== Enterococcus faecalis Cytidylate kinase (cmk) ==

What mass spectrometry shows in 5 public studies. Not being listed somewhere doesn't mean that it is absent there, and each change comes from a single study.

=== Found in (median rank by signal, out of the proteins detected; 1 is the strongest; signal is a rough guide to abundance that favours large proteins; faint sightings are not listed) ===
cultured cells  rank 410 of 1700 (3 studies, 270 to 690)
biofilm (Proteus mirabilis with Enterococcus faecalis)  rank 810 of 5000 (1 study)

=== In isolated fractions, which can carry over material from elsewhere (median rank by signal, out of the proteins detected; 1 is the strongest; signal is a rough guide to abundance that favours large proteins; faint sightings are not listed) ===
cultured cells, soluble fraction  rank 320 of 1500 (1 study)